Title: Candida albicans Phosphoglycerate mutase (GPM1)

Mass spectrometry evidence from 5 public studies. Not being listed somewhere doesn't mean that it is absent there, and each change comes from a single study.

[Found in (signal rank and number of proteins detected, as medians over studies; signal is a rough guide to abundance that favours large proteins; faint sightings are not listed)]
  cultured cells	rank 18 of 3400 (4 studies, 8 to 91)
  bone marrow-derived macrophages (Mus musculus with Candida albicans)	rank 140 of 9300 (1 study)

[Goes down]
  Spider medium vs YNB minimal medium [Candida albicans SC5314 cells]: 2.1x (n=4)